# Soybean leaf proteome under phosphate starvation compared with phosphate-sufficient growth [1-192 of 385]

Soybean (Williams 82) seedlings were grown hydroponically for two weeks in half-strength Hoagland's solution either without phosphate or with 500 µM KH2PO4. Soluble proteins from the first trifoliate leaves were compared by label-free LC-MS/MS. Phosphate starvation limits growth and ATP-dependent metabolism, and plants respond by recycling internal phosphate, remodelling carbon metabolism and slowing protein synthesis.

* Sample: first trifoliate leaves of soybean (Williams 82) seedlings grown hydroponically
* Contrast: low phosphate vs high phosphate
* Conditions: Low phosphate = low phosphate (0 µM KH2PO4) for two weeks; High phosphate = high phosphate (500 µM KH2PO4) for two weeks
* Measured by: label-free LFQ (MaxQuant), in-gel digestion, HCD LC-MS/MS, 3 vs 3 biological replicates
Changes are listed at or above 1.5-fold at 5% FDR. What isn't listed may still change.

Of 1426 proteins compared, 178 were higher and 207 lower in “Low phosphate” than in “High phosphate”.

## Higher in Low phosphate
* GLYMA_02G156800 (Legume lectin domain-containing protein)  46x, 3/3 agree, q=1e-06
* K7MZJ0 (Sucrose synthase)  44x, 3/3 agree, q=8e-08
* K7KHN1 (1,4-alpha-glucan-branching enzyme 1, chloroplastic/amyloplastic)  26x, 3/3 agree, q=7e-07
* GLYMA_03G131100 (NAD-dependent epimerase/dehydratase domain-containing protein)  17x, 3/3 agree, q=1e-07
* GSTU41 (Glutathione S-transferase)  16x, 3/3 agree, q=2e-05
* LOC100817530 (sulfate adenylyltransferase)  13x, 3/3 agree, q=1e-08
* GLYMA_11G095100 (glucan endo-1,3-beta-D-glucosidase)  13x, 3/3 agree, q=3e-06
* P39657 (RuBisCO-associated protein)  10x, 3/3 agree, q=2e-06
* GLYMA_08G179600 (Peroxidase)  8.9x, 3/3 agree, q=2e-05
* GST (Glutathione S-transferase)  7.6x, 3/3 agree, q=2e-07
* PR1-8 (Pathosis-related protein 1)  6.9x, 3/3 agree, q=9e-09
* VSPB (Stem 31 kDa glycoprotein)  5.8x, 3/3 agree, q=6e-08
* GLYMA_09G134500 (C2 domain-containing protein)  5.4x, 3/3 agree, q=2e-06
* LOC100800397 (Sucrose-phosphatase)  4.9x, 3/3 agree, q=0.0002
* VSPA/VSP25 (Stem 28 kDa glycoprotein)  4.7x, 3/3 agree, q=2e-07
* LOC100799642 (Glycoside hydrolase family 19 catalytic domain-containing protein)  4.1x, 3/3 agree, q=5e-06
* KTI-3 (Putative Kunitz trypsin protease inhibitor)  3.9x, 3/3 agree, q=1e-06
* I1LTI8 (IspG TIM-barrel domain-containing protein)  3.7x, 3/3 agree, q=1e-06
* KTI-2 (Kunitz trypsin protease inhibitor)  3.7x, 3/3 agree, q=4e-06
* GLYMA_01G173300 (Glucose-6-phosphate 1-epimerase)  3.6x, 3/3 agree, q=0.0003
* LOC100791865 (Dipeptidylpeptidase IV N-terminal domain-containing protein)  3.4x, 3/3 agree, q=4e-07
* P93164 (Gamma-glutamyl hydrolase)  3.4x, 3/3 agree, q=2e-07
* GLYMA_08G200200 (Acid phosphatase)  3.4x, 3/3 agree, q=8e-07
* GSTU37 (Tau class glutathione S-transferase)  3.2x, 3/3 agree, q=5e-06
* SS (Sucrose synthase)  3.2x, 3/3 agree, q=5e-05
* PR10 (Pathogenesis-related protein 10)  3.1x, 2/2 agree, q=0.0003
* I1MNL7 (Carboxypeptidase)  3x, 3/3 agree, q=7e-05
* GLYMA_09G011100 (Inositol-1-monophosphatase)  2.9x, 3/3 agree, q=9e-05
* LOC100775292 (glucan endo-1,3-beta-D-glucosidase)  2.9x, 3/3 agree, q=8e-05
* LOC100805016 (Uncharacterized protein)  2.8x, 3/3 agree, q=2e-06
* IFR2 (Isoflavone reductase homolog 2)  2.8x, 3/3 agree, q=2e-06
* GLYMA_06G170300 (Purple acid phosphatase)  2.8x, 3/3 agree, q=2e-06
* I1KVS6 (D-3-phosphoglycerate dehydrogenase)  2.8x, 3/3 agree, q=0.0001
* ALAAT1 (alanine transaminase)  2.7x, 3/3 agree, q=2e-05
* LOC100789764 (Phospho-2-dehydro-3-deoxyheptonate aldolase)  2.7x, 3/3 agree, q=0.0001
* LOC100817424 (Starch synthase, chloroplastic/amyloplastic)  2.7x, 3/3 agree, q=2e-06
* GLYMA_07G115500 (Patatin)  2.6x, 3/3 agree, q=0.0005
* WIN (Wound-induced protein)  2.6x, 3/3 agree, q=2e-05
* LOC100790112 (UTP--glucose-1-phosphate uridylyltransferase)  2.6x, 3/3 agree, q=9e-07
* ACPD (Stearoyl-[acyl-carrier-protein] 9-desaturase, chloroplastic)  2.5x, 3/3 agree, q=0.0002
* GLYMA_10G061000 (Thaumatin-like protein)  2.5x, 3/3 agree, q=2e-05
* GLYMA_14G085600 (Cysteine proteinase)  2.4x, 3/3 agree, q=7e-06
* ALDH3I1 (Aldehyde dehydrogenase)  2.4x, 3/3 agree, q=0.004
* GLYMA_16G043400 (Apyrase)  2.3x, 3/3 agree, q=5e-05
* LOC100809224 (protein-disulfide reductase)  2.3x, 3/3 agree, q=2e-05
* I1MM08 (Malic enzyme)  2.3x, 3/3 agree, q=2e-05
* GLYMA_10G261200 (Plant basic secretory protein (BSP) family protein)  2.3x, 3/3 agree, q=5e-06
* GLYMA_08G341600 (Uncharacterized protein)  2.3x, 3/3 agree, q=0.0003
* GLYMA_13G267900 (Uncharacterized protein)  2.3x, 3/3 agree, q=5e-06
* I1NAK9 (1,4-alpha-glucan-branching enzyme 1, chloroplastic/amyloplastic)  2.2x, 3/3 agree, q=8e-06
* GLYMA_10G205500 (phosphoenolpyruvate carboxylase)  2.2x, 3/3 agree, q=6e-06
* A0A0R4J4S6 (NADPH-protochlorophyllide oxidoreductase)  2.2x, 3/3 agree, q=0.0001
* LOC100789789 (Alpha-1,4 glucan phosphorylase)  2.2x, 3/3 agree, q=4e-06
* LOC100500267 (Uncharacterized protein)  2.2x, 3/3 agree, q=2e-05
* LOC100780166 (phosphoglucomutase (alpha-D-glucose-1,6-bisphosphate-dependent))  2.2x, 3/3 agree, q=3e-06
* GLYMA_03G172700 (inorganic diphosphatase)  2.2x, 3/3 agree, q=0.0006
* I1KSP9 (ACT domain-containing protein)  2.1x, 3/3 agree, q=0.003
* GLYMA_15G038100 (Triose-phosphate isomerase)  2.1x, 3/3 agree, q=3e-06
* CHI3/CHI2-A (Chalcone--flavanone isomerase 3)  2.1x, 3/3 agree, q=0.0006
* GLYMA_07G115900 (Nucleoside diphosphate kinase)  2.1x, 3/3 agree, q=3e-06
* GLYMA_01G132500 (Non-specific lipid-transfer protein)  2.1x, 3/3 agree, q=0.0007

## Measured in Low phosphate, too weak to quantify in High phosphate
* LOC100803925 (phosphopyruvate hydratase)  3/3 replicates
* LOC100807342 (Glyceraldehyde-3-phosphate dehydrogenase)  3/3 replicates
* LOC100811937 (Subtilisin-like protease)  3/3 replicates
* GLYMA_07G266200 (Inositol-1-monophosphatase)  3/3 replicates
* I1MYI8 (Glyceraldehyde-3-phosphate dehydrogenase)  3/3 replicates
* RS3 (Raffionse synthase 3)  3/3 replicates
* LOC100798822 (RCK N-terminal domain-containing protein)  3/3 replicates
* LOC100793024 (PLAT domain-containing protein)  3/3 replicates
* GLYMA_15G021400 (non-specific serine/threonine protein kinase)  3/3 replicates
* LOC100803704 (Cysteine proteinase)  3/3 replicates
* GLYMA_19G098500 (glycerophosphodiester phosphodiesterase)  3/3 replicates
* PR-10 (Stress-induced protein SAM22)  3/3 replicates
* I1ME53 (SCP domain-containing protein)  3/3 replicates
* GLYMA_15G115500 (Inositol-1-monophosphatase)  3/3 replicates
* I1J4D5 (Caffeoyl-CoA O-methyltransferase)  3/3 replicates
* LOC100803792 (Glycosyltransferase subfamily 4-like N-terminal domain-containing protein)  3/3 replicates
* LOC100788585 (Threonine synthase)  3/3 replicates
* CHI1B1/CHI1B2/CHI2-B (Chalcone--flavanone isomerase 1B-1)  3/3 replicates
* I1N030 (Alpha-1,4 glucan phosphorylase)  3/3 replicates
* LOC100305730 (Translationally-controlled tumor protein homolog)  3/3 replicates
* A0A0R4J3N6 (caffeate O-methyltransferase)  3/3 replicates
* I1JM21 (NADP-dependent oxidoreductase domain-containing protein)  3/3 replicates
* K7KQ44 (acid phosphatase)  3/3 replicates
* LOC100306570 (Glutathione peroxidase)  3/3 replicates
* I1KRU6 ((S)-2-hydroxy-acid oxidase)  3/3 replicates
* I1JGU8 (Phospho-2-dehydro-3-deoxyheptonate aldolase)  3/3 replicates
* LOC100806152 (DUF6817 domain-containing protein)  3/3 replicates
* GLYMA_14G005700 (NAD(P)H-dependent 6'-deoxychalcone synthase)  3/3 replicates
* K7KBW0 (Protein kinase domain-containing protein)  3/3 replicates
* GLYMA_14G023700 (Ubiquitin thioesterase OTU)  3/3 replicates
* LOC100800181 (glycerophosphodiester phosphodiesterase)  3/3 replicates
* GLYMA_10G242600 (sulfate adenylyltransferase)  3/3 replicates

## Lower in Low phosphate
* LOC100796818 (Peptidase A1 domain-containing protein)  7.1x, 3/3 agree, q=2e-06
* GLYMA_03G050100 (Ferritin)  6.7x, 3/3 agree, q=9e-09
* Q94IC4 (Ferritin-2, chloroplastic)  5.3x, 2/2 agree, q=2e-05
* C6SYC0 (Large ribosomal subunit protein uL15/eL18 domain-containing protein)  5.1x, 3/3 agree, q=8e-06
* rps8 (Small ribosomal subunit protein uS8c)  3.5x, 3/3 agree, q=2e-05
* A0A0R0H1W3 (Alpha-L-arabinofuranosidase B arabinose-binding domain-containing protein)  3.3x, 3/3 agree, q=9e-05
* SBPRP (Proline-rich protein)  3x, 2/2 agree, q=0.0002
* P19976 (Ferritin-1, chloroplastic)  2.8x, 3/3 agree, q=0.0002
* GLYMA_12G172500 (Aquaporin PIP2-5)  2.8x, 3/3 agree, q=0.0002
* rps3 (Small ribosomal subunit protein uS3c)  2.8x, 2/2 agree, q=5e-05
* I1LNY2 (Ribosomal protein)  2.7x, 3/3 agree, q=0.0001
* GLYMA_10G058200 (Phenylalanine ammonia-lyase)  2.7x, 2/2 agree, q=0.001
* I1MBZ7 (Uncharacterized protein)  2.6x, 3/3 agree, q=5e-06
* LOC100804119 (DUF642 domain-containing protein)  2.6x, 3/3 agree, q=0.0002
* I1JMQ2 (Large ribosomal subunit protein uL4c)  2.5x, 3/3 agree, q=9e-05
* I1JM69 (40S ribosomal protein S8)  2.5x, 3/3 agree, q=3e-05
* Q03773 (Glucan endo-1,3-beta-glucosidase)  2.5x, 3/3 agree, q=4e-07
* LOC100784101 (Large ribosomal subunit protein uL6 N-terminal domain-containing protein)  2.4x, 3/3 agree, q=0.0001
* I1LI05 (GDP-mannose 4,6-dehydratase)  2.4x, 2/2 agree, q=0.0002
* LOC100527321 (50S ribosomal protein L21, chloroplastic)  2.3x, 2/2 agree, q=0.0005
* GIP1 (Probable aspartic proteinase GIP1)  2.3x, 2/2 agree, q=0.0002
* GLYMA_16G007700 (Germin-like protein)  2.3x, 2/2 agree, q=0.007
* LOC100802137 (Ribosomal protein L2)  2.3x, 3/3 agree, q=2e-05
* A0A0R0FE22 (40S ribosomal protein S26)  2.2x, 2/2 agree, q=0.03
* rps4 (Small ribosomal subunit protein uS4c)  2.2x, 3/3 agree, q=3e-05
* rps16 (Small ribosomal subunit protein bS16c)  2.2x, 3/3 agree, q=0.0002
* LOC100801145 (Large ribosomal subunit protein bL27c)  2.2x, 3/3 agree, q=0.0005
* GLYMA_16G089000 (1-deoxy-D-xylulose-5-phosphate reductoisomerase)  2.2x, 3/3 agree, q=3e-05
* C6SV78 (Ribosomal protein L15)  2.2x, 2/2 agree, q=0.004
* GLYMA_11G115400 (40S ribosomal protein S25)  2.2x, 3/3 agree, q=0.0001
* LOC100801236 (Large ribosomal subunit protein uL6c)  2.1x, 3/3 agree, q=3e-05
* P50346 (Large ribosomal subunit protein uL10)  2.1x, 3/3 agree, q=5e-05
* GLYMA_01G201000 (Large ribosomal subunit protein uL11c)  2.1x, 3/3 agree, q=0.01
* RPS13 (Small ribosomal subunit protein uS15)  2.1x, 3/3 agree, q=0.0001
* LOC100805853 (Alpha-L-fucosidase)  2.1x, 3/3 agree, q=5e-05
* LOC100791799 (Delta(24)-sterol reductase)  2.1x, 3/3 agree, q=5e-05
* I1JSC6 (Large ribosomal subunit protein uL3c)  2.1x, 3/3 agree, q=2e-05
* GLYMA_18G237400 (Large ribosomal subunit protein uL5c)  2.1x, 3/3 agree, q=1e-05
* LOC100813170 (40S ribosomal protein S8)  2.1x, 3/3 agree, q=0.0002
* GLYMA_17G049800 (Germin-like protein)  2.1x, 3/3 agree, q=0.0003
* LOC100787994 (S-adenosylmethionine synthase)  2.1x, 3/3 agree, q=6e-06
* LOC100499757 (40S ribosomal protein S7)  2.1x, 3/3 agree, q=9e-05
* ELF1B (Translation elongation factor EF1B beta/delta subunit guanine nucleotide exchange domain-containing protein)  2.1x, 2/2 agree, q=0.0004
* GLYMA_06G236200 (Small ribosomal subunit protein bS20c)  2.1x, 3/3 agree, q=7e-05
* GLYMA_11G099300 (50S ribosomal protein L12, chloroplastic)  2.1x, 3/3 agree, q=2e-05
* I1LA42 (beta-glucosidase)  2x, 3/3 agree, q=0.0009
* rps2 (Small ribosomal subunit protein uS2c)  2x, 3/3 agree, q=0.0003
* LOC100791245 (Peptidase A1 domain-containing protein)  2x, 3/3 agree, q=0.0003
* LOC100804739 (Leucine rich repeat protein)  2x, 3/3 agree, q=0.0002
* LOC100819391 (KOW domain-containing protein)  2x, 2/2 agree, q=0.0005
* TEFS1 (Elongation factor 1-alpha)  2x, 3/3 agree, q=0.0003
* I1N3G2 (FAS1 domain-containing protein)  2x, 3/3 agree, q=0.0001
* I1KXC2 (Uncharacterized protein)  2x, 3/3 agree, q=0.002
* rpl2-A/rpl2-B (Large ribosomal subunit protein uL2cz)  2x, 2/2 agree, q=0.001
* GLYMA_04G226900 (Large ribosomal subunit protein uL6 alpha-beta domain-containing protein)  2x, 3/3 agree, q=0.0001
* GLYMA_17G075900 (Large ribosomal subunit protein uL10c)  2x, 3/3 agree, q=3e-05
* GLYMA_15G051500 (Fibronectin type III-like domain-containing protein)  2x, 2/2 agree, q=0.001
* LOC100792324 (60S ribosomal protein L7a)  2x, 3/3 agree, q=0.0003
* I1L341 (BAHD acyltransferase DCR)  2x, 3/3 agree, q=0.0002
* GLYMA_13G357200 (Small ribosomal subunit protein uS17c)  2x, 3/3 agree, q=0.0002
* GLYMA_10G245200 (40S ribosomal protein S3a)  2x, 3/3 agree, q=0.0001

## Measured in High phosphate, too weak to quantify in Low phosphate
* A0A0R0JI98 (Translation elongation factor EF1B beta/delta subunit guanine nucleotide exchange domain-containing protein)  3/3 replicates
* LOC100790280 (RRM domain-containing protein)  3/3 replicates
* rpl16 (Large ribosomal subunit protein uL16c)  3/3 replicates
* LOC100499912 (Small ribosomal subunit protein uS10 domain-containing protein)  3/3 replicates
* I1MXD6 (Legumain prodomain domain-containing protein)  3/3 replicates
* LOC100813414 (Uncharacterized protein)  3/3 replicates
* GLYMA_04G228400 (Sigma 54 modulation/S30EA ribosomal protein C-terminal domain-containing protein)  3/3 replicates
* GLYMA_13G177900 (Small ribosomal subunit protein uS5c)  3/3 replicates
* GLYMA_18G005800 (Bifunctional inhibitor/plant lipid transfer protein/seed storage helical domain-containing protein)  3/3 replicates
* I1J727 (Tau class glutathione S-transferase)  3/3 replicates
* GLYMA_04G065600 (Bifunctional inhibitor/plant lipid transfer protein/seed storage helical domain-containing protein)  3/3 replicates
* LOC100789705 (ATP synthase subunit beta)  3/3 replicates
* TUFB1 (Elongation factor Tu, chloroplastic)  3/3 replicates
* LOC100306643 (KOW domain-containing protein)  3/3 replicates
* LOC100810796 (Rhodanese domain-containing protein)  3/3 replicates
* XTH1 (Xyloglucan endotransglucosylase/hydrolase 1)  3/3 replicates
* I1MAR9 (Fibronectin type III-like domain-containing protein)  3/3 replicates
* C6T0U9 (DUF538 domain-containing protein)  3/3 replicates
* C6T125 (DUF7148 domain-containing protein)  3/3 replicates
* GLYMA_13G231300 (Uncharacterized protein)  3/3 replicates
* I1L7M8 (Long-chain-fatty-acid--CoA ligase)  3/3 replicates
* CYP77A3 (Cytochrome P450 77A3)  3/3 replicates
* GLYMA_18G196000 (acetyl-CoA carboxytransferase)  3/3 replicates
* I1JU62 (Transmembrane 9 superfamily member)  3/3 replicates
* K7LT03 (ATP-dependent Clp protease proteolytic subunit)  3/3 replicates
* LOC100805227 (Carboxypeptidase)  3/3 replicates
* I1MLU4 (RRM domain-containing protein)  3/3 replicates
* I1K6Q2 (Omega-hydroxypalmitate O-feruloyl transferase)  3/3 replicates
* I1K3S7 (Subtilisin-like protease)  3/3 replicates
* GLYMA_09G077600 (Large ribosomal subunit protein uL18c)  3/3 replicates
* I1MXJ1 (Subtilisin-like protease)  3/3 replicates
* I1K5F0 (Tr-type G domain-containing protein)  3/3 replicates
* A0A0R0F3E9 (Xaa-Pro aminopeptidase P)  3/3 replicates
* I1L1Q4 (Cysteine proteinase)  3/3 replicates
* I1KR53 (Fibronectin type III-like domain-containing protein)  3/3 replicates
* I1KI92 (Phospholipid/glycerol acyltransferase domain-containing protein)  3/3 replicates
* LOC100798197 (Large ribosomal subunit protein uL15/eL18 domain-containing protein)  3/3 replicates
* I1LKW7 (UDP-glucuronate decarboxylase)  3/3 replicates

Classic phosphate-starvation responses are higher in low-phosphate leaves, including an acid phosphatase and glycerophosphodiester phosphodiesterases, which release phosphate from phospholipid breakdown products. Sucrose synthase, sucrose-phosphatase, a starch branching enzyme and raffinose synthase point to sugar and starch build-up, and an enolase (phosphopyruvate hydratase) is detected only under low phosphate. Many cytosolic and plastid ribosomal proteins and the chloroplast ferritins are lower. Defence-related proteins such as PR proteins, Kunitz trypsin inhibitors and two glucanases rise, though another glucanase falls.